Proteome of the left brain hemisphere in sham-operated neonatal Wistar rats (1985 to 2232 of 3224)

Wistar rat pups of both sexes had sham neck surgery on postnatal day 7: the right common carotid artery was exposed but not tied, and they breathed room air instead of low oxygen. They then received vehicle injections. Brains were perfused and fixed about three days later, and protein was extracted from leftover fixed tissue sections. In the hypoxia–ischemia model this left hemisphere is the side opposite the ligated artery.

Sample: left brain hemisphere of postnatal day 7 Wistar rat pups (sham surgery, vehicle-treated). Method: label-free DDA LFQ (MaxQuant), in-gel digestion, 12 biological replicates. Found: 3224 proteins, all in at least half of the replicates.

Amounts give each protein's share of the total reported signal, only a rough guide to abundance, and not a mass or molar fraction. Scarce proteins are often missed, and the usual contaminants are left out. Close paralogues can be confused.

• NADH dehydrogenase [ubiquinone] 1 alpha subcomplex subunit 5 (Ndufa5) [Q63362] — 38 ppm
• annexin A11 isoform X1 (XP_017455499.1) — 38 ppm
• Transmembrane emp24 domain-containing protein 7 (Tmed7) [D3ZTX0] — 38 ppm
• BMP/retinoic acid-inducible neural-specific protein 1 (Brinp1) [Q925T8] — 38 ppm
• coronin-2B (XP_217183.6) — 38 ppm
• trafficking protein particle complex subunit 10 (NP_001166999.1) — 38 ppm
• protocadherin-7 isoform X6 (XP_038948113.1) — 38 ppm
• 1-acyl-sn-glycerol-3-phosphate acyltransferase delta (Agpat4) [Q924S1] — 38 ppm
• Cytosolic purine 5'-nucleotidase (Nt5c2) [D3ZMY7] — 38 ppm
• Serine/threonine-protein phosphatase PP1-gamma catalytic subunit (Ppp1cc) [P63088] — 38 ppm
• Fatty acid-binding protein, heart (Fabp3) [P07483] — 38 ppm
• roundabout homolog 1 isoform X12 (XP_008766758.1) — 38 ppm
• Sorting nexin-1 (Snx1) [Q99N27] — 38 ppm
• Arginine and glutamate-rich protein 1 (Arglu1) [Q5BJT0] — 38 ppm
• NADH dehydrogenase [ubiquinone] 1 alpha subcomplex subunit 8 isoform X1 (XP_008759963.1) — 38 ppm
• ephrin-B3 precursor (NP_001094450.2) — 38 ppm
• PITH domain-containing protein 1 (XP_216543.6) — 37 ppm
• COP9 signalosome complex subunit 8 (Cops8) [Q6P4Z9] — 37 ppm
• Calsyntenin-3 (Clstn3) [Q8R553] — 37 ppm
• opioid growth factor receptor (NP_445792.2) — 37 ppm
• tropomyosin alpha-3 chain isoform X12 (XP_006232643.1) — 37 ppm
• dedicator of cytokinesis protein 4 isoform X5 (XP_038934057.1) — 37 ppm
• semaphorin-7A precursor (NP_001101623.1) — 37 ppm
• Serine/threonine-protein kinase 24 (Stk24) [B0LT89] — 37 ppm
• syntaxin-16 isoform X4 (XP_006235758.1) — 37 ppm
• Small ribosomal subunit protein eS24 (Rps24) [P62850] — 37 ppm
• TIP41-like protein (Tiprl) [A2VCX1] — 37 ppm
• protocadherin-9 isoform X10 (XP_038949302.1) — 37 ppm
• tRNA N6-adenosine threonylcarbamoyltransferase (Osgep) [Q9WVS2] — 37 ppm
• Ras-related protein Rab-21 (Rab21) [Q6AXT5] — 37 ppm
• propionyl-CoA carboxylase alpha chain, mitochondrial isoform X1 (XP_038949590.1) — 37 ppm
• disintegrin and metalloproteinase domain-containing protein 23 (NP_001025070.1) — 37 ppm
• Nucleolar transcription factor 1 (Ubtf) [P25977] — 37 ppm
• Sorting nexin-5 (Snx5) [B1H267] — 36 ppm
• Nuclear pore complex protein Nup155 (Nup155) [P37199] — 36 ppm
• Hydroxyacylglutathione hydrolase, mitochondrial (Hagh) [O35952] — 36 ppm
• Serine/threonine-protein phosphatase PGAM5, mitochondrial (Pgam5) [Q562B5] — 36 ppm
• Beta-hexosaminidase subunit alpha (Hexa) [Q641X3] — 36 ppm
• importin subunit alpha-4 isoform X2 (XP_038949432.1) — 36 ppm
• neurofilament heavy polypeptide (NP_036739.2) — 36 ppm
• E3 ubiquitin-protein ligase HECW2 isoform X1 (XP_038939528.1) — 36 ppm
• Protein FAM98A (Fam98a) [Q5FWT1] — 36 ppm
• 5-3 exoribonuclease 2 isoform X2 (XP_038961404.1) — 36 ppm
• Tubulin-specific chaperone E (Tbce) [Q5FVQ9] — 36 ppm
• Protein farnesyltransferase/geranylgeranyltransferase type-1 subunit alpha (Fnta) [Q04631] — 36 ppm
• RING finger protein 214 isoform X4 (XP_017451513.1) — 36 ppm
• protein ABHD11 (NP_001258109.1) — 36 ppm
• Glycerophosphodiester phosphodiesterase 1 (Gde1) [Q9JL55] — 36 ppm
• Synaptic vesicle glycoprotein 2B (Sv2b) [Q63564] — 36 ppm
• Proteasomal ubiquitin receptor ADRM1 (Adrm1) [Q9JMB5] — 36 ppm
• Cysteine and histidine-rich domain-containing protein 1 (Chordc1) [D4A4T9] — 36 ppm
• Oxaloacetate tautomerase Fahd2a, mitochondrial (Fahd2a) [B2RYW9] — 36 ppm
• Annexin A1 (Anxa1) [P07150] — 36 ppm
• 7-methylguanosine phosphate-specific 5'-nucleotidase (Nt5c3b) [Q6AYP7] — 36 ppm
• ATP synthase F(0) complex subunit e, mitochondrial (Atp5me) [P29419] — 35 ppm
• teneurin-3 isoform X9 (XP_038950445.1) — 35 ppm
• Fibrinogen gamma chain (Fgg) [P02680] — 35 ppm
• semaphorin-4D isoform X7 (XP_038951581.1) — 35 ppm
• vacuolar protein sorting-associated protein 33A (NP_075250.2) — 35 ppm
• ubiquitin domain-containing protein UBFD1 (NP_001030083.1) — 35 ppm
• paraneoplastic antigen-like protein 8B isoform X1 (XP_038967125.1) — 35 ppm
• sorting nexin-12 isoform X5 (XP_038955827.1) — 35 ppm
• rho GTPase-activating protein 31 (NP_001099349.1) — 35 ppm
• 28 kDa heat- and acid-stable phosphoprotein (Pdap1) [Q62785] — 35 ppm
• Sodium-driven chloride bicarbonate exchanger (Slc4a10) [Q80ZA5] — 35 ppm
• tight junction protein ZO-1 (NP_001099736.1) — 35 ppm
• Enolase-phosphatase E1 (Enoph1) [Q5PPH0] — 35 ppm
• trafficking protein particle complex subunit 11 (NP_001162586.1) — 35 ppm
• receptor-type tyrosine-protein phosphatase alpha precursor (NP_036895.2) — 35 ppm
• Calmodulin-regulated spectrin-associated protein 1 (Camsap1) [D3Z8E6] — 35 ppm
• ADP-ribosylation factor GTPase-activating protein 2 (Arfgap2) [Q3MID3] — 35 ppm
• E3 UFM1-protein ligase 1 (Ufl1) [B2GV24] — 35 ppm
• NADH-ubiquinone oxidoreductase chain 2 (Mt-nd2) [P11662] — 35 ppm
• E3 SUMO-protein ligase RanBP2 isoform X1 (XP_038954525.1) — 35 ppm
• DDB1- and CUL4-associated factor 7 (NP_001100527.1) — 35 ppm
• Fibrinogen beta chain (Fgb) [P14480] — 35 ppm
• nmrA-like family domain-containing protein 1 isoform X1 (XP_006245846.1) — 35 ppm
• m7GpppX diphosphatase (Dcps) [Q8K4F7] — 35 ppm
• selenide, water dikinase 1 isoform X1 (XP_006254328.1) — 35 ppm
• abl interactor 2 (NP_775166.1) — 35 ppm
• Elongin-C (Eloc) [P83941] — 35 ppm
• MAP7 domain-containing protein 2 (Map7d2) [D4A4L4] — 35 ppm
• Monoglyceride lipase (Mgll) [Q8R431] — 35 ppm
• Twinfilin-1 (Twf1) [Q5RJR2] — 34 ppm
• peptidyl-prolyl cis-trans isomerase FKBP2 isoform X1 (XP_038964457.1) — 34 ppm
• adenosylhomocysteinase 3 (NP_001166981.2) — 34 ppm
• Ras-related protein Rab-3B (Rab3b) [Q63941] — 34 ppm
• Actin-histidine N-methyltransferase (Setd3) [G3V6U9] — 34 ppm
• SH3 domain-binding glutamic acid-rich-like protein (NP_001166810.1) — 34 ppm
• inactive tyrosine-protein kinase 7 isoform X1 (XP_038939107.1) — 34 ppm
• Lysophosphatidylcholine acyltransferase 1 (Lpcat1) [Q1HAQ0] — 34 ppm
• Armadillo repeat-containing protein 10 (Armc10) [B1WBW4] — 34 ppm
• 3-phosphoinositide-dependent protein kinase 1 (Pdpk1) [O55173] — 34 ppm
• Mitochondrial import receptor subunit TOM40 homolog (Tomm40) [Q75Q40] — 34 ppm
• ADP-ribose pyrophosphatase, mitochondrial (Nudt9) [Q5XIG0] — 34 ppm
• ribosomal protein S6 kinase alpha-2 isoform X1 (XP_038934903.1) — 34 ppm
• DNA-directed RNA polymerase II subunit RPB2 (NP_001099472.1) — 34 ppm
• exportin-5 (NP_001102259.2) — 34 ppm
• charged multivesicular body protein 4b (XP_038962625.1) — 33 ppm
• splicing factor U2AF 35 kDa subunit (NP_001037756.1) — 33 ppm
• polypeptide N-acetylgalactosaminyltransferase 2 isoform X5 (XP_008770827.1) — 33 ppm
• Ubiquitin-fold modifier-conjugating enzyme 1 (Ufc1) [Q6BBI8] — 33 ppm
• Erlin-2 (Erlin2) [B5DEH2] — 33 ppm
• nuclear receptor-binding protein (NP_001030169.1) — 33 ppm
• Mannosyl-oligosaccharide glucosidase (Mogs) [O88941] — 33 ppm
• seizure protein 6 homolog isoform X4 (XP_017452470.1) — 33 ppm
• Activated RNA polymerase II transcriptional coactivator p15 (Sub1) [Q63396] — 33 ppm
• N-acetylglucosamine-6-sulfatase precursor (NP_001011989.1) — 33 ppm
• cleavage stimulation factor subunit 2 isoform X4 (XP_038955994.1) — 33 ppm
• plastin-2 isoform X1 (XP_006252382.1) — 33 ppm
• mitotic checkpoint protein BUB3 (NP_001041371.2) — 33 ppm
• RAC-alpha serine/threonine-protein kinase (Akt1) [P47196] — 33 ppm
• Large neutral amino acids transporter small subunit 1 (Slc7a5) [Q63016] — 33 ppm
• coatomer subunit zeta-1 (NP_001101587.1) — 33 ppm
• Large ribosomal subunit protein eL33 (Rpl35a) [P04646] — 33 ppm
• Arylsulfatase B (Arsb) [P50430] — 33 ppm
• Lysophospholipase D GDPD1 (Gdpd1) [Q0VGK4] — 33 ppm
• GrpE protein homolog 1, mitochondrial (Grpel1) [P97576] — 33 ppm
• constitutive coactivator of PPAR-gamma-like protein 2 isoform X1 (XP_017457768.2) — 33 ppm
• diphosphoinositol polyphosphate phosphohydrolase 3-beta (XP_003752064.1) — 33 ppm
• microsomal glutathione S-transferase 3 isoform X1 (XP_038946430.1) — 33 ppm
• Serine/arginine-rich splicing factor 6 (Srsf6) [G3V6S8] — 33 ppm
• Golgi resident protein GCP60 (Acbd3) [Q7TNY6] — 33 ppm
• A-kinase anchor protein 9 (NP_001032170.2) — 33 ppm
• Cytohesin-2 (Cyth2) [P63035] — 32 ppm
• glutaryl-CoA dehydrogenase, mitochondrial (NP_001102366.1) — 32 ppm
• ran-binding protein 3 isoform X6 (XP_038940258.1) — 32 ppm
• SH3 and multiple ankyrin repeat domains protein 2 isoform X1 (XP_017444204.1) — 32 ppm
• Tubulin--tyrosine ligase (Ttl) [Q9QXJ0] — 32 ppm
• translocation protein SEC62 (NP_001029301.1) — 32 ppm
• eukaryotic translation initiation factor 2A isoform X1 (XP_006232450.1) — 32 ppm
• Protein rogdi homolog (Rogdi) [Q4V7D2] — 32 ppm
• UMP-CMP kinase 2, mitochondrial (NP_001101487.1) — 32 ppm
• Ras-specific guanine nucleotide-releasing factor 1 (Rasgrf1) [P28818] — 32 ppm
• Glutamine--fructose-6-phosphate aminotransferase [isomerizing] 1 (Gfpt1) [P82808] — 32 ppm
• E3 ubiquitin-protein ligase HECTD3 isoform X1 (XP_008762291.1) — 32 ppm
• Copine-7 (Cpne7) [H1UBN0] — 32 ppm
• Copine-1 (Cpne1) [D4A1R8] — 32 ppm
• rho GTPase-activating protein 5 (NP_001041334.1) — 32 ppm
• Glutamate receptor 1 (Gria1) [P19490] — 32 ppm
• N-alpha-acetyltransferase 25, NatB auxiliary subunit (Naa25) [Q6QI44] — 32 ppm
• Golgin subfamily A member 2 (Golga2) [Q62839] — 32 ppm
• CD9 antigen (Cd9) [P40241] — 32 ppm
• phosphoglucomutase-2 isoform X1 (XP_006251058.1) — 32 ppm
• Ubiquitin carboxyl-terminal hydrolase 4 (Usp4) [B2GUZ1] — 32 ppm
• calcium homeostasis endoplasmic reticulum protein isoform X4 (XP_038950202.1) — 32 ppm
• teneurin-4 (NP_001178557.1) — 32 ppm
• deafness, autosomal dominant 5 (NP_001178678.1) — 32 ppm
• Charged multivesicular body protein 5 (Chmp5) [Q4QQV8] — 31 ppm
• ADP-ribosylation factor-binding protein GGA3 (Gga3) [A0A0G2JV04] — 31 ppm
• copine-2 isoform X1 (XP_038953867.1) — 31 ppm
• protein SON isoform X5 (XP_006248127.1) — 31 ppm
• Transient receptor potential cation channel subfamily V member 2 (Trpv2) [Q9WUD2] — 31 ppm
• lipoamide acyltransferase component of branched-chain alpha-keto acid dehydrogenase complex, mitochondrial (NP_445764.1) — 31 ppm
• cytoplasmic polyadenylation element-binding protein 2 isoform X11 (XP_038948735.1) — 31 ppm
• KH domain-containing, RNA-binding, signal transduction-associated protein 3 (Khdrbs3) [Q9JLP1] — 31 ppm
• ketosamine-3-kinase (NP_001100547.2) — 31 ppm
• mitochondrial import inner membrane translocase subunit TIM50 (XP_003748854.1) — 31 ppm
• Heme oxygenase 2 (Hmox2) [P23711] — 31 ppm
• Protein phosphatase 1 regulatory subunit 12A (Ppp1r12a) [Q10728] — 31 ppm
• protein SCAI isoform X1 (XP_001074743.2) — 31 ppm
• WD repeat and FYVE domain-containing protein 1 isoform X1 (XP_006245252.1) — 31 ppm
• CDGSH iron-sulfur domain-containing protein 1 (Cisd1) [B0K020] — 31 ppm
• Ras GTPase-activating protein 1 (Rasa1) [P50904] — 31 ppm
• bisphosphoglycerate mutase isoform X1 (XP_038963222.1) — 31 ppm
• Eukaryotic translation initiation factor 6 (Eif6) [Q3KRD8] — 31 ppm
• Ubiquitin-conjugating enzyme E2 Z (Ube2z) [Q3B7D1] — 30 ppm
• nuclear receptor-binding protein 2 (NP_001128479.1) — 30 ppm
• Cell cycle control protein 50A (Tmem30a) [Q6AY41] — 30 ppm
• Gamma-aminobutyric acid receptor-associated protein-like 2 (Gabarapl2) [P60522] — 30 ppm
• polyadenylate-binding protein 2 (NP_001128480.1) — 30 ppm
• myotubularin-related protein 1 isoform X6 (XP_038952868.1) — 30 ppm
• tRNA (34-2'-O)-methyltransferase regulator WDR6 (Wdr6) [Q5XFW6] — 30 ppm
• WD repeat-containing protein 44 (NP_001094293.1) — 30 ppm
• lysosomal protective protein precursor (NP_001011959.2) — 30 ppm
• Translocon-associated protein subunit delta (Ssr4) [Q07984] — 30 ppm
• 26S proteasome non-ATPase regulatory subunit 9 (Psmd9) [Q9WTV5] — 30 ppm
• Protein SEC13 homolog (Sec13) [Q5XFW8] — 30 ppm
• rap1 GTPase-activating protein 2 isoform X10 (XP_038941933.1) — 30 ppm
• Double C2-like domain-containing protein alpha (Doc2a) [P70611] — 30 ppm
• SPARC (Sparc) [P16975] — 30 ppm
• Haloacid dehalogenase-like hydrolase domain-containing protein 2 (Hdhd2) [Q6AYR6] — 30 ppm
• Sister chromatid cohesion protein PDS5 homolog B (Pds5b) [Q6TRW4] — 30 ppm
• Protocadherin Fat 3 (Fat3) [Q8R508] — 30 ppm
• Ras-related protein Rab-4A (Rab4a) [P05714] — 30 ppm
• gamma-tubulin complex component 2 isoform X2 (XP_038934817.1) — 30 ppm
• voltage-dependent R-type calcium channel subunit alpha-1E isoform X1 (XP_038946937.1) — 30 ppm
• KIF-binding protein (Kifbp) [Q4G074] — 29 ppm
• Vacuolar protein sorting-associated protein 26A (Vps26a) [Q6AY86] — 29 ppm
• S phase cyclin A-associated protein in the endoplasmic reticulum isoform X4 (XP_008764587.1) — 29 ppm
• structural maintenance of chromosomes protein 3 (NP_113771.2) — 29 ppm
• 3-hydroxyisobutyrate dehydrogenase, mitochondrial (Hibadh) [P29266] — 29 ppm
• far upstream element-binding protein 3 isoform X4 (XP_006233986.1) — 29 ppm
• TBC domain-containing protein kinase-like protein isoform X2 (XP_038958026.1) — 29 ppm
• Secretory carrier-associated membrane protein 5 (Scamp5) [Q9JKE3] — 29 ppm
• 60S ribosomal protein L37a-like (XP_038967165.1) — 29 ppm
• ras GTPase-activating-like protein IQGAP2 isoform X1 (XP_038959384.1) — 29 ppm
• ADP-ribosylation factor-like protein 6-interacting protein 1 (NP_942032.1) — 29 ppm
• AP-2 complex subunit sigma (Ap2s1) [P62744] — 29 ppm
• Serine/threonine-protein kinase MARK2 (Mark2) [O08679] — 29 ppm
• E3 ubiquitin-protein ligase TRIM9 (Trim9) [Q91ZY8] — 29 ppm
• AH receptor-interacting protein (Aip) [Q5FWY5] — 29 ppm
• Transgelin-2 (Tagln2) [Q5XFX0] — 29 ppm
• eukaryotic translation initiation factor 3 subunit K isoform X1 (XP_006228777.1) — 29 ppm
• protein arginine N-methyltransferase 8 (NP_001258314.1) — 29 ppm
• protocadherin-10 isoform X3 (XP_038959563.1) — 29 ppm
• Golgi-specific brefeldin A-resistance guanine nucleotide exchange factor 1 isoform X8 (XP_006231564.1) — 29 ppm
• misshapen-like kinase 1 isoform X9 (XP_006246785.1) — 29 ppm
• Protein-arginine deiminase type-2 (Padi2) [P20717] — 29 ppm
• Diphosphoinositol polyphosphate phosphohydrolase 1 (Nudt3) [Q566C7] — 29 ppm
• dematin isoform X2 (XP_017455236.1) — 29 ppm
• EF-hand domain-containing protein D2 (Efhd2) [Q4FZY0] — 28 ppm
• dual specificity mitogen-activated protein kinase kinase 6 (NP_446155.1) — 28 ppm
• Signal transducer and activator of transcription 3 (Stat3) [P52631] — 28 ppm
• GTP-binding protein Di-Ras1 (NP_001102457.1) — 28 ppm
• developmentally-regulated GTP-binding protein 1 (NP_001009685.1) — 28 ppm
• Prostaglandin reductase 2 (Ptgr2) [Q5BK81] — 28 ppm
• epsin-2 isoform X1 (XP_006246583.1) — 28 ppm
• VPS35 endosomal protein-sorting factor-like (Vps35l) [Q5XI83] — 28 ppm
• protein transport protein Sec24A isoform X3 (XP_006246305.1) — 28 ppm
• Protein phosphatase 1F (Ppm1f) [Q9WVR7] — 28 ppm
• Mesencephalic astrocyte-derived neurotrophic factor (Manf) [P0C5H9] — 28 ppm
• SRSF protein kinase 1 isoform X1 (XP_038954748.1) — 28 ppm
• ADP-ribosylation factor-like protein 2 (Arl2) [O08697] — 28 ppm
• serine/threonine-protein phosphatase 6 regulatory subunit 2 isoform X1 (XP_038934791.1) — 28 ppm
• peroxisomal membrane protein PEX14 isoform X1 (XP_038966636.1) — 28 ppm
• E3 ubiquitin-protein ligase KCMF1 (NP_001121664.1) — 28 ppm
• DnaJ homolog subfamily C member 10 (Dnajc10) [Q498R3] — 28 ppm
• ankyrin repeat domain-containing protein 13D (NP_001101984.1) — 28 ppm
• tubulin-specific chaperone C (NP_001101670.1) — 28 ppm
• Phosphatidylinositol transfer protein beta isoform (Pitpnb) [P53812] — 28 ppm
• Arf-GAP with SH3 domain, ANK repeat and PH domain-containing protein 1 (Asap1) [Q1AAU6] — 28 ppm
• Ral GTPase-activating protein subunit alpha-1 (Ralgapa1) [O55007] — 28 ppm
• Diacylglycerol kinase iota (Dgki) [F1MAB7] — 28 ppm
• GTPase HRas (Hras) [P20171] — 28 ppm
• dnaJ homolog subfamily B member 1 isoform X1 (XP_006255344.1) — 28 ppm
• transmembrane protein 132E precursor (NP_001127882.1) — 28 ppm
• armadillo repeat-containing protein 8 (NP_001166825.1) — 28 ppm
• Sorting nexin-16 (Snx16) [P57769] — 28 ppm
• Mitochondrial import receptor subunit TOM34 (Tomm34) [Q3KRD5] — 28 ppm
• THUMP domain-containing protein 1 (NP_001009688.1) — 28 ppm
• FAS-associated factor 1 (Faf1) [Q924K2] — 28 ppm
• serine/threonine-protein phosphatase 6 regulatory subunit 1 (NP_001129321.1) — 27 ppm
• Hydroxysteroid dehydrogenase-like protein 2 (Hsdl2) [Q4V8F9] — 27 ppm
• uncharacterized protein C7orf43 homolog (NP_001020140.2) — 27 ppm
• Plasminogen (Plg) [Q01177] — 27 ppm
• Chitinase domain-containing protein 1 (Chid1) [A0JPQ9] — 27 ppm
• serine protease HTRA2, mitochondrial (NP_001100069.1) — 27 ppm